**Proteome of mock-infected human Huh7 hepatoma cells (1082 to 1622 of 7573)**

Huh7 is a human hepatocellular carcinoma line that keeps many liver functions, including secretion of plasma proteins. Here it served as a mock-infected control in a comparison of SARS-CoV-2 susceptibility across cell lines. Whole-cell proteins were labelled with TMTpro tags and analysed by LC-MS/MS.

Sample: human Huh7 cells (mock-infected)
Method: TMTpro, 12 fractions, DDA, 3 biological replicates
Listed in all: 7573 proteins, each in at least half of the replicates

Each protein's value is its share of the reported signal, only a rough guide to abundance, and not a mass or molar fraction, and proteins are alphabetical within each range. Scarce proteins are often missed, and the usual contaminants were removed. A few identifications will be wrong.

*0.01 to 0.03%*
Aladin (AAAS); Alanine--tRNA ligase, mitochondrial (AARS2); Alpha-aminoadipic semialdehyde synthase, mitochondrial (AASS); 4-aminobutyrate aminotransferase, mitochondrial (ABAT); 3-ketoacyl-CoA thiolase, peroxisomal (ACAA1); Acyl-CoA dehydrogenase family member 11 (ACAD11); Golgi resident protein GCP60 (ACBD3); Acyl-CoA-binding domain-containing protein 5 (ACBD5); Acyl-coenzyme A thioesterase 13 (ACOT13); Cytosolic acyl coenzyme A thioester hydrolase (ACOT7); Alpha-centractin (ACTR1A); Gamma-adducin (ADD3).
Activity-dependent neuroprotector homeobox protein (ADNP); Proteasomal ubiquitin receptor ADRM1 (ADRM1); Afadin (AFDN); Angiotensinogen (AGT); A-kinase anchor protein 1, mitochondrial (AKAP1); Succinate-semialdehyde dehydrogenase, mitochondrial (ALDH5A1); Chitobiosyldiphosphodolichol beta-mannosyltransferase (ALG1); Dolichyl-phosphate beta-glucosyltransferase (ALG5); Anaphase-promoting complex subunit 7 (ANAPC7); Acidic leucine-rich nuclear phosphoprotein 32 family member B (ANP32B); Annexin A7 (ANXA7); AP-1 complex subunit mu-1 (AP1M1).
AP-2 complex subunit alpha-2 (AP2A2); AP-3 complex subunit beta-1 (AP3B1); AP-3 complex subunit delta-1 (AP3D1); RNA helicase aquarius (AQR); ADP-ribosylation factor GTPase-activating protein 1 (ARFGAP1); Rho GTPase-activating protein 5 (ARHGAP5); ADP-ribosylation factor-like protein 8B (ARL8B); Actin-related protein 2/3 complex subunit 1A (ARPC1A); Actin-related protein 2/3 complex subunit 1B (ARPC1B); Actin-related protein 2/3 complex subunit 5 (ARPC5); Asialoglycoprotein receptor 1 (ASGR1); Asialoglycoprotein receptor 2 (ASGR2).
Argininosuccinate lyase (ASL); Asparagine synthetase [glutamine-hydrolyzing] (ASNS); ATPase family AAA domain-containing protein 2 (ATAD2); Atlastin-2 (ATL2); Plasma membrane calcium-transporting ATPase 2 (ATP2B2); ATP synthase F(1) complex subunit delta, mitochondrial (ATP5F1D); ATP synthase F(0) complex subunit g, mitochondrial (ATP5MG); V-type proton ATPase subunit B, brain isoform (ATP6V1B2); V-type proton ATPase subunit C 1 (ATP6V1C1); V-type proton ATPase subunit E 1 (ATP6V1E1); Ataxin-10 (ATXN10); Large proline-rich protein BAG6 (BAG6).
Bromodomain adjacent to zinc finger domain protein 2A (BAZ2A); BRCA2 and CDKN1A-interacting protein (BCCIP); Ribosome biogenesis protein BOP1 (BOP1); 3'(2'),5'-bisphosphate nucleotidase 1 (BPNT1); Transcription factor BTF3 (BTF3); Bystin (BYSL); Carbonic anhydrase 2 (CA2); Peripheral plasma membrane protein CASK (CASK); Cystathionine beta-synthase-like protein (CBS); Cell division cycle and apoptosis regulator protein 1 (CCAR1); CD2-associated protein (CD2AP); Membrane cofactor protein (CD46).
CD63 antigen (CD63); Hsp90 co-chaperone Cdc37 (CDC37); Cyclin-dependent kinase 2 (CDK2); Protein CDV3 homolog (CDV3); CUGBP Elav-like family member 1 (CELF1); Cysteine and histidine-rich domain-containing protein 1 (CHORDC1); Calcineurin B homologous protein 1 (CHP1); Chromatin target of PRMT1 protein (CHTOP); CDGSH iron-sulfur domain-containing protein 1 (CISD1); CDGSH iron-sulfur domain-containing protein 2 (CISD2); Chloride channel CLIC-like protein 1 (CLCC1); Calmegin (CLGN).
Clathrin interactor 1 (CLINT1); Clusterin (CLU); UMP-CMP kinase (CMPK1); CCHC-type zinc finger nucleic acid binding protein (CNBP); Cytosolic non-specific dipeptidase (CNDP2); Calponin-2 (CNN2); 2',3'-cyclic-nucleotide 3'-phosphodiesterase (CNP); Protein canopy homolog 3 (CNPY3); Procollagen galactosyltransferase 1 (COLGALT1); COP9 signalosome complex subunit 3 (COPS3); COP9 signalosome complex subunit 6 (COPS6); Cytochrome c oxidase subunit 6B1 (COX6B1).
Cytochrome c oxidase subunit 6C (COX6C); Copine-1 (CPNE1); Cleavage and polyadenylation specificity factor subunit 1 (CPSF1); Cleavage and polyadenylation specificity factor subunit 2 (CPSF2); Crooked neck-like protein 1 (CRNKL1); Cartilage-associated protein (CRTAP); Tyrosine-protein kinase CSK (CSK); Casein kinase II subunit beta (CSNK2B); RNA polymerase-associated protein CTR9 homolog (CTR9); Lysosomal protective protein (CTSA); Cullin-1 (CUL1); Cullin-3 (CUL3).
Cullin-4B (CUL4B); Cytochrome b-245 light chain (CYBA); Small ribosomal subunit protein mS29 (DAP3); Dynactin subunit 1 (DCTN1); Dynactin subunit 2 (DCTN2); Probable ATP-dependent RNA helicase DDX10 (DDX10); Probable ATP-dependent RNA helicase DDX20 (DDX20); Spliceosome RNA helicase DDX39B (DDX39B); ATP-dependent RNA helicase DDX42 (DDX42); Probable ATP-dependent RNA helicase DDX47 (DDX47); Probable ATP-dependent RNA helicase DDX52 (DDX52); Probable ATP-dependent RNA helicase DDX56 (DDX56).
Probable ATP-dependent RNA helicase DDX6 (DDX6); Dehydrogenase/reductase SDR family member 4 (DHRS4); Dehydrogenase/reductase SDR family member 7 (DHRS7); Pre-mRNA-splicing factor ATP-dependent RNA helicase DHX16 (DHX16); Probable ATP-dependent RNA helicase DHX37 (DHX37); Death-inducer obliterator 1 (DIDO1); Dimethyladenosine transferase (DIMT1); Disks large homolog 1 (DLG1); DnaJ homolog subfamily A member 3, mitochondrial (DNAJA3); DnaJ homolog subfamily B member 11 (DNAJB11); DnaJ homolog subfamily C member 1 (DNAJC1); DnaJ homolog subfamily C member 11 (DNAJC11).
DnaJ homolog subfamily C member 13 (DNAJC13); Mitochondrial import inner membrane translocase subunit TIM14 (DNAJC19); DnaJ homolog subfamily C member 7 (DNAJC7); DnaJ homolog subfamily C member 8 (DNAJC8); Dedicator of cytokinesis protein 7 (DOCK7); Desmoglein-2 (DSG2); Destrin (DSTN); Cytoplasmic dynein 1 light intermediate chain 1 (DYNC1LI1); Nondiscriminating glutamyl-tRNA synthetase EARS2, mitochondrial (EARS2); Enoyl-CoA delta isomerase 1, mitochondrial (ECI1); Enoyl-CoA delta isomerase 2 (ECI2); Enhancer of mRNA-decapping protein 4 (EDC4).
Endothelial differentiation-related factor 1 (EDF1); Eukaryotic translation elongation factor 1 epsilon-1 (EEF1E1); Eukaryotic translation initiation factor 2A (EIF2A); Translation initiation factor eIF2B subunit alpha (EIF2B1); Eukaryotic translation initiation factor 3 subunit F (EIF3F); Eukaryotic translation initiation factor 3 subunit J (EIF3J); Eukaryotic translation initiation factor 3 subunit K (EIF3K); Eukaryotic translation initiation factor 4E (EIF4E); Eukaryotic translation initiation factor 4H (EIF4H); ELMO domain-containing protein 2 (ELMOD2); Elongin-B (ELOB); Elongin-C (ELOC).
Echinoderm microtubule-associated protein-like 4 (EML4); Protein enabled homolog (ENAH); Nucleoside diphosphate phosphatase ENTPD5 (ENTPD5); Ephrin type-A receptor 2 (EPHA2); Endoplasmic reticulum aminopeptidase 1 (ERAP1); Endoplasmic reticulum-Golgi intermediate compartment protein 3 (ERGIC3); Endoplasmic reticulum metallopeptidase 1 (ERMP1); ERO1-like protein alpha (ERO1A); S-formylglutathione hydrolase (ESD); Fatty acid-binding protein 5 (FABP5); Protein FAM136A (FAM136A); Protein FAM50A (FAM50A).
Phenylalanine--tRNA ligase alpha subunit (FARSA); Farnesyl pyrophosphate synthase (FDPS); Fermitin family homolog 2 (FERMT2); Peptidyl-prolyl cis-trans isomerase FKBP2 (FKBP2); Peptidyl-prolyl cis-trans isomerase FKBP8 (FKBP8); Protein flightless-1 homolog (FLII); Flotillin-1 (FLOT1); Fibronectin type-III domain-containing protein 3A (FNDC3A); Fascin (FSCN1); Ferritin heavy chain (FTH1); RNA-binding protein FXR1 (FXR1); Glucose-6-phosphate 1-dehydrogenase (G6PD).
Lysosomal alpha-glucosidase (GAA); Cyclin-G-associated kinase (GAK); Polypeptide N-acetylgalactosaminyltransferase 2 (GALNT2); Transcriptional repressor p66-alpha (GATAD2A); Glycine amidinotransferase, mitochondrial (GATM); GRIP and coiled-coil domain-containing protein 2 (GCC2); Glycine cleavage system H protein, mitochondrial (GCSH); Gem-associated protein 4 (GEMIN4); Vitamin K-dependent gamma-carboxylase (GGCX); Gamma-glutamyl hydrolase (GGH); GRB10-interacting GYF protein 2 (GIGYF2); Glycerol kinase (GK).
Glyoxalase domain-containing protein 4 (GLOD4); Glutaminase kidney isoform, mitochondrial (GLS); Cytokine-like nuclear factor N-PAC (GLYR1); Guanine nucleotide-binding protein G(s) subunit alpha isoforms XLas (GNAS); Dihydroxyacetone phosphate acyltransferase (GNPAT); Golgin subfamily A member 2 (GOLGA2); Golgi reassembly-stacking protein 2 (GORASP2); G patch domain-containing protein 4 (GPATCH4); Eukaryotic peptide chain release factor GTP-binding subunit ERF3A (GSPT1); General transcription factor 3C polypeptide 3 (GTF3C3); General transcription factor 3C polypeptide 4 (GTF3C4); Beta-glucuronidase (GUSB).
Histone H1.0 (H1-0); Histidine--tRNA ligase, cytoplasmic (HARS1); HBS1-like protein (HBS1L); Histone deacetylase 1 (HDAC1); Haloacid dehalogenase-like hydrolase domain-containing 5 (HDHD5); E3 ubiquitin-protein ligase HECTD1 (HECTD1); Homogentisate 1,2-dioxygenase (HGD); Hydroxymethylglutaryl-CoA lyase, mitochondrial (HMGCL); Heterogeneous nuclear ribonucleoprotein F (HNRNPF); Heterogeneous nuclear ribonucleoprotein H2 (HNRNPH2); Heat shock 70 kDa protein 4L (HSPA4L); Isocitrate dehydrogenase [NAD] subunit gamma, mitochondrial (IDH3G).
Insulin-like growth factor 2 mRNA-binding protein 2 (IGF2BP2); Protein Red (IK); Inhibitor of nuclear factor kappa-B kinase-interacting protein (IKBIP); 2-hydroxyacyl-CoA lyase 2 (ILVBL); Importin-4 (IPO4); Importin-9 (IPO9); Isochorismatase domain-containing protein 1 (ISOC1); Integrin alpha-6 (ITGA6); Integrin alpha-V (ITGAV); ER lumen protein-retaining receptor 1 (KDELR1); Lysine-specific histone demethylase 1A (KDM1A); Lysine-specific demethylase 2A (KDM2A).
Kinesin-like protein KIF21A (KIF21A); Chromosome-associated kinesin KIF4A (KIF4A); LINE-1 retrotransposable element ORF1 protein (L1RE1); Serine beta-lactamase-like protein LACTB, mitochondrial (LACTB); Leucine--tRNA ligase, mitochondrial (LARS2); LIM domain and actin-binding protein 1 (LIMA1); Protein lin-28 homolog B (LIN28B); Prolow-density lipoprotein receptor-related protein 1 (LRP1); Leucine-rich repeat-containing protein 40 (LRRC40); Leucine-rich repeat-containing protein 47 (LRRC47); U6 snRNA-associated Sm-like protein LSm6 (LSM6); Putative RNA-binding protein Luc7-like 2 (LUC7L2).
Luc7-like protein 3 (LUC7L3); Mitotic spindle assembly checkpoint protein MAD1 (MAD1L1); Mitotic spindle assembly checkpoint protein MAD2A (MAD2L1); Melanoma-associated antigen D2 (MAGED2); Dolichyl-diphosphooligosaccharide--protein glycosyltransferase subunit MAGT1 (MAGT1); m-AAA protease-interacting protein 1, mitochondrial (MAIP1); Methionine adenosyltransferase 2 subunit beta (MAT2B); Mitochondrial antiviral-signaling protein (MAVS); Mini-chromosome maintenance complex-binding protein (MCMBP); Malignant T-cell-amplified sequence 1 (MCTS1); NAD-dependent malic enzyme, mitochondrial (ME2); Methionine aminopeptidase 1 (METAP1).
Microfibrillar-associated protein 1 (MFAP1); Alpha-1,3-mannosyl-glycoprotein 2-beta-N-acetylglucosaminyltransferase (MGAT1); Microsomal glutathione S-transferase 1 (MGST1); Melanoma inhibitory activity protein 2 (MIA2); MICOS complex subunit MIC13 (MICOS13); Mitochondrial intermediate peptidase (MIPEP); Corrinoid adenosyltransferase MMAB (MMAB); Mannosyl-oligosaccharide glucosidase (MOGS); Mortality factor 4-like protein 1 (MORF4L1); Large ribosomal subunit protein bL12m (MRPL12); Large ribosomal subunit protein uL13m (MRPL13); Large ribosomal subunit protein mL37 (MRPL37).
Large ribosomal subunit protein mL44 (MRPL44); Large ribosomal subunit protein mL46 (MRPL46); Large ribosomal subunit protein mL48 (MRPL48); Large ribosomal subunit protein bL9m (MRPL9); Small ribosomal subunit protein mS22 (MRPS22); Small ribosomal subunit protein bS1m (MRPS28); Large ribosomal subunit protein mL65 (MRPS30); Small ribosomal subunit protein mS31 (MRPS31); Small ribosomal subunit protein uS5m (MRPS5); Mitochondrial carrier homolog 1 (MTCH1); Bifunctional methylenetetrahydrofolate dehydrogenase/cyclohydrolase, mitochondrial (MTHFD2); Myosin-14 (MYH14).
Unconventional myosin-Id (MYO1D); N-alpha-acetyltransferase 50 (NAA50); Nascent polypeptide-associated complex subunit alpha, muscle-specific form (NACA); Nicotinamide phosphoribosyltransferase (NAMPT); N-acetylneuraminate-9-phosphate synthase (NANS); Alpha-soluble NSF attachment protein (NAPA); Asparagine--tRNA ligase, cytoplasmic (NARS1); Condensin complex subunit 1 (NCAPD2); Condensin complex subunit 3 (NCAPG); Nck-associated protein 1 (NCKAP1); BOS complex subunit NCLN (NCLN); Nucleoporin NDC1 (NDC1).
NADH dehydrogenase [ubiquinone] 1 alpha subcomplex subunit 2 (NDUFA2); NADH dehydrogenase [ubiquinone] 1 alpha subcomplex subunit 6 (NDUFA6); NADH dehydrogenase [ubiquinone] 1 alpha subcomplex subunit 9, mitochondrial (NDUFA9); NADH dehydrogenase [ubiquinone] 1 alpha subcomplex assembly factor 2 (NDUFAF2); NADH dehydrogenase [ubiquinone] 1 beta subcomplex subunit 4 (NDUFB4); NADH dehydrogenase [ubiquinone] iron-sulfur protein 8, mitochondrial (NDUFS8); Sialidase-1 (NEU1); Cysteine desulfurase (NFS1); MKI67 FHA domain-interacting nucleolar phosphoprotein (NIFK); 60S ribosome subunit biogenesis protein NIP7 homolog (NIP7); Glycylpeptide N-tetradecanoyltransferase 1 (NMT1); Nucleolar protein 10 (NOL10).
Nucleolar protein 11 (NOL11); Nucleolar protein 14 (NOP14); NPC intracellular cholesterol transporter 2 (NPC2); Nardilysin (NRDC); Ribosome biogenesis protein NSA2 homolog (NSA2); Histone-lysine N-methyltransferase NSD2 (NSD2); RNA cytosine C(5)-methyltransferase NSUN2 (NSUN2); Iron-sulfur cluster transfer protein NUBPL (NUBPL); Nucleobindin-1 (NUCB1); Nuclear ubiquitous casein and cyclin-dependent kinase substrate 1 (NUCKS1); Nuclear pore complex protein Nup107 (NUP107); Nucleoporin NUP188 (NUP188).
Nucleoporin p54 (NUP54); Nuclear pore glycoprotein p62 (NUP62); Nuclear pore complex protein Nup85 (NUP85); Nuclear pore complex protein Nup88 (NUP88); Nuclear RNA export factor 1 (NXF1); UDP-N-acetylglucosamine--peptide N-acetylglucosaminyltransferase 110 kDa subunit (OGT); Oxysterol-binding protein 1 (OSBP); Mitochondrial inner membrane protein OXA1L (OXA1L); Polyadenylate-binding protein 1 (PABPC1); Protein kinase C and casein kinase substrate in neurons protein 2 (PACSIN2); RNA polymerase II-associated factor 1 homolog (PAF1); Platelet-activating factor acetylhydrolase IB subunit beta (PAFAH1B1).
p21-activated protein kinase-interacting protein 1 (PAK1IP1); Mitochondrial import inner membrane translocase subunit TIM16 (PAM16); Partitioning defective 3 homolog (PARD3); Protein polybromo-1 (PBRM1); Poly(rC)-binding protein 2 (PCBP2); Pericentriolar material 1 protein (PCM1); Protein-L-isoaspartate(D-aspartate) O-methyltransferase (PCMT1); PEST proteolytic signal-containing nuclear protein (PCNP); Pyruvate dehydrogenase protein X component, mitochondrial (PDHX); Protein disulfide-isomerase A5 (PDIA5); Na(+)/H(+) exchange regulatory cofactor NHE-RF3 (PDZK1); ATP-dependent 6-phosphofructokinase, muscle type (PFKM).
Phosphopentomutase (PGM2); Phosphoacetylglucosamine mutase (PGM3); Membrane-associated progesterone receptor component 2 (PGRMC2); PH-interacting protein (PHIP); GPI-anchor transamidase component PIGS (PIGS); GPI-anchor transamidase component PIGT (PIGT); 5'-3' exonuclease PLD3 (PLD3); Perilipin-3 (PLIN3); Procollagen-lysine,2-oxoglutarate 5-dioxygenase 1 (PLOD1); Procollagen-lysine,2-oxoglutarate 5-dioxygenase 2 (PLOD2); Pleiotropic regulator 1 (PLRG1); Plexin-B2 (PLXNB2).
GDP-fucose protein O-fucosyltransferase 1 (POFUT1); Polymerase delta-interacting protein 3 (POLDIP3); DNA-directed RNA polymerase I subunit RPA2 (POLR1B); DNA-directed RNA polymerase I subunit RPA49 (POLR1E); Serum paraoxonase/arylesterase 2 (PON2); Ribonucleases P/MRP protein subunit POP1 (POP1); Suppressor of SWI4 1 homolog (PPAN); Amidophosphoribosyltransferase (PPAT); Periphilin-1 (PPHLN1); Peptidyl-prolyl cis-trans isomerase-like 1 (PPIL1); Protein phosphatase 1G (PPM1G); Serine/threonine-protein phosphatase PP1-alpha catalytic subunit (PPP1CA).
Serine/threonine-protein phosphatase 1 regulatory subunit 10 (PPP1R10); Serine/threonine-protein phosphatase 5 (PPP5C); Serine/threonine-protein phosphatase 6 catalytic subunit (PPP6C); cAMP-dependent protein kinase type I-alpha regulatory subunit (PRKAR1A); U4/U6 small nuclear ribonucleoprotein Prp31 (PRPF31); Protein PRRC1 (PRRC1); Peroxiredoxin-like 2A (PRXL2A); Proteasome subunit alpha type-5 (PSMA5); Proteasome subunit beta type-2 (PSMB2); Proteasome subunit beta type-3 (PSMB3); Proteasome subunit beta type-4 (PSMB4); Proteasome subunit beta type-6 (PSMB6).
Proteasome subunit beta type-7 (PSMB7); 26S proteasome non-ATPase regulatory subunit 14 (PSMD14); 26S proteasome non-ATPase regulatory subunit 7 (PSMD7); 26S proteasome non-ATPase regulatory subunit 8 (PSMD8); Proteasome activator complex subunit 1 (PSME1); Proteasome activator complex subunit 2 (PSME2); Proteasome activator complex subunit 3 (PSME3); Small ribosomal subunit protein mS39 (PTCD3); Prostaglandin E synthase 2 (PTGES2); Parathymosin (PTMS); Receptor-type tyrosine-protein phosphatase F (PTPRF); Periodic tryptophan protein 1 homolog (PWP1).
Glycogen phosphorylase, brain form (PYGB); Dihydropteridine reductase (QDPR); Ras-related protein Rab-10 (RAB10); Ras-related protein Rab-1A (RAB1A); Ras-related protein Rab-2A (RAB2A); Ras-related protein Rab-35 (RAB35); Rab3 GTPase-activating protein non-catalytic subunit (RAB3GAP2); Ras-related protein Rab-8A (RAB8A); Ras-related protein Rab-8B (RAB8B); Ribonucleoprotein PTB-binding 1 (RAVER1); Histone-binding protein RBBP4 (RBBP4); E3 ubiquitin-protein ligase RBBP6 (RBBP6).
RNA-binding protein 15 (RBM15); Pre-mRNA-splicing factor RBM22 (RBM22); RNA-binding protein 26 (RBM26); RNA-binding protein 34 (RBM34); RNA-binding protein 8A (RBM8A); RNA 3'-terminal phosphate cyclase-like protein (RCL1); Reticulocalbin-1 (RCN1); Reticulocalbin-2 (RCN2); ATP-dependent DNA helicase Q1 (RECQL); Receptor expression-enhancing protein 5 (REEP5); Replication factor C subunit 3 (RFC3); Replication factor C subunit 5 (RFC5).
Transforming protein RhoA (RHOA); Ribonuclease inhibitor (RNH1); Aminopeptidase B (RNPEP); RNA-binding protein RO60 (RO60); Replication protein A 32 kDa subunit (RPA2); RNA polymerase II-associated protein 3 (RPAP3); Large ribosomal subunit protein eL42 (RPL36A); Large ribosomal subunit protein eL38 (RPL38); Ribosomal protein uL30-like (RPL7L1); Large ribosomal subunit protein P1 (RPLP1); Small ribosomal subunit protein eS21 (RPS21); Small ribosomal subunit protein eS26 (RPS26).
Ubiquitin-ribosomal protein eS31 fusion protein (RPS27A); Ribonucleoside-diphosphate reductase subunit M2 (RRM2); RRP15-like protein (RRP15); U3 small nucleolar RNA-interacting protein 2 (RRP9); RNA transcription, translation and transport factor protein (RTRAF); Protein S100-A10 (S100A10); Protein S100-A13 (S100A13); Sorting and assembly machinery component 50 homolog (SAMM50); Sarcosine dehydrogenase, mitochondrial (SARDH); Secretory carrier-associated membrane protein 4 (SCAMP4); Stromal cell-derived factor 2-like protein 1 (SDF2L1); Signal peptidase complex catalytic subunit SEC11A (SEC11A).
Protein SEC13 homolog (SEC13); Protein transport protein Sec16A (SEC16A); Protein transport protein Sec23A (SEC23A); Protein transport protein Sec24A (SEC24A); Protein transport protein Sec61 subunit alpha isoform 1 (SEC61A1); Translocation protein SEC62 (SEC62); Nucleoporin SEH1 (SEH1L); Septin-2 (SEPTIN2); Splicing factor 1 (SF1); 14-3-3 protein sigma (SFN); Paired amphipathic helix protein Sin3a (SIN3A); Solute carrier family 12 member 2 (SLC12A2).
Mitochondrial dicarboxylate carrier (SLC25A10); Mitochondrial ornithine transporter 1 (SLC25A15); SWI/SNF complex subunit SMARCC2 (SMARCC2); Survival motor neuron protein (SMN1); U1 small nuclear ribonucleoprotein A (SNRPA); Small nuclear ribonucleoprotein-associated proteins B and B' (SNRPB); Small nuclear ribonucleoprotein F (SNRPF); Beta-1-syntrophin (SNTB1); NHP2-like protein 1 (SNU13); Sorting nexin-2 (SNX2); Sorting nexin-5 (SNX5); Sterol O-acyltransferase 1 (SOAT1).
Superoxide dismutase [Mn], mitochondrial (SOD2); Sorbitol dehydrogenase (SORD); Signal peptidase complex subunit 3 (SPCS3); Msx2-interacting protein (SPEN); Serine palmitoyltransferase 1 (SPTLC1); Spermidine synthase (SRM); Signal recognition particle subunit SRP54 (SRP54); Signal recognition particle 9 kDa protein (SRP9); Serine/arginine repetitive matrix protein 1 (SRRM1); Serine/arginine-rich splicing factor 5 (SRSF5); Translocon-associated protein subunit alpha (SSR1); Beta-galactoside alpha-2,6-sialyltransferase 1 (ST6GAL1).
Cohesin subunit SA-2 (STAG2); Signal transducer and activator of transcription 1-alpha/beta (STAT1); Syntaxin-18 (STX18); Protein SGT1 homolog (SUGT1); Small ubiquitin-related modifier 1 (SUMO1); Surfeit locus protein 6 (SURF6); Synapse-associated protein 1 (SYAP1); Symplekin (SYMPK); Transforming acidic coiled-coil-containing protein 1 (TACC1); Transgelin-2 (TAGLN2); TAR DNA-binding protein 43 (TARDBP); Threonine--tRNA ligase, mitochondrial (TARS2).
TBC1 domain family member 15 (TBC1D15); Tubulin-specific chaperone A (TBCA); Testis-expressed protein 10 (TEX10); THO complex subunit 3 (THOC3); Mitochondrial import inner membrane translocase subunit Tim13 (TIMM13); Mitochondrial import inner membrane translocase subunit Tim23 (TIMM23); Mitochondrial import inner membrane translocase subunit TIM44 (TIMM44); Mitochondrial import inner membrane translocase subunit TIM50 (TIMM50); Transmembrane 9 superfamily member 2 (TM9SF2); Transmembrane 9 superfamily member 3 (TM9SF3); Translation machinery-associated protein 7 (TMA7); Transmembrane emp24 domain-containing protein 4 (TMED4).
Sigma intracellular receptor 2 (TMEM97); Tropomodulin-3 (TMOD3); Thiol S-methyltransferase TMT1B (TMT1B); Thioredoxin-related transmembrane protein 1 (TMX1); Transportin-1 (TNPO1); Transportin-3 (TNPO3); Mitochondrial import receptor subunit TOM20 homolog (TOMM20); Mitochondrial import receptor subunit TOM34 (TOMM34); Torsin-1A-interacting protein 1 (TOR1AIP1); Transformer-2 protein homolog alpha (TRA2A); E3 ubiquitin-protein ligase TRIP12 (TRIP12); Transformation/transcription domain-associated protein (TRRAP).
Tetraspanin-6 (TSPAN6); Thiosulfate sulfurtransferase (TST); Tetratricopeptide repeat protein 1 (TTC1); Tubulin beta-4B chain (TUBB4B); Alpha-taxilin (TXLNA); Thioredoxin (TXN); Thioredoxin domain-containing protein 12 (TXNDC12); Thioredoxin reductase 1, cytoplasmic (TXNRD1); Ubiquitin-like modifier-activating enzyme 6 (UBA6); SUMO-conjugating enzyme UBC9 (UBE2I); NEDD8-conjugating enzyme Ubc12 (UBE2M); Ubiquitin-conjugating enzyme E2 N (UBE2N).
(E3-independent) E2 ubiquitin-conjugating enzyme (UBE2O); Ubiquitin-conjugating enzyme E2 variant 1 (UBE2V1); UBX domain-containing protein 1 (UBXN1); UBX domain-containing protein 4 (UBXN4); Protein unc-45 homolog A (UNC45A); Cytochrome b-c1 complex subunit Rieske, mitochondrial (UQCRFS1); Ubiquitin carboxyl-terminal hydrolase 39 (USP39); Ubiquitin carboxyl-terminal hydrolase 9X (USP9X); U3 small nucleolar RNA-associated protein 14 homolog A (UTP14A); U3 small nucleolar RNA-associated protein 15 homolog (UTP15); U3 small nucleolar RNA-associated protein 4 homolog (UTP4); U3 small nucleolar RNA-associated protein 6 homolog (UTP6).
Synaptic vesicle membrane protein VAT-1 homolog (VAT1); Prefoldin subunit 3 (VBP1); Vacuolar protein sorting-associated protein 26A (VPS26A); Vacuolar protein sorting-associated protein 35 (VPS35); Serine/threonine-protein kinase VRK1 (VRK1); von Willebrand factor A domain-containing protein 8 (VWA8); Tryptophan--tRNA ligase, cytoplasmic (WARS1); WW domain-binding protein 11 (WBP11); WD repeat and HMG-box DNA-binding protein 1 (WDHD1); WD repeat-containing protein 3 (WDR3); pre-mRNA 3' end processing protein WDR33 (WDR33); WD repeat-containing protein 46 (WDR46).
WD repeat-containing protein 75 (WDR75); WD repeat-containing protein 82 (WDR82); Exportin-7 (XPO7); Exportin-T (XPOT); DNA repair protein XRCC1 (XRCC1); Tyrosine--tRNA ligase, mitochondrial (YARS2); YTH domain-containing family protein 2 (YTHDF2); 14-3-3 protein eta (YWHAH); Zinc finger CCCH domain-containing protein 14 (ZC3H14); Zinc finger CCCH domain-containing protein 15 (ZC3H15); Zinc finger CCCH domain-containing protein 18 (ZC3H18); MYND-type zinc finger-containing chromatin reader ZMYND8 (ZMYND8).
Zyxin (ZYX).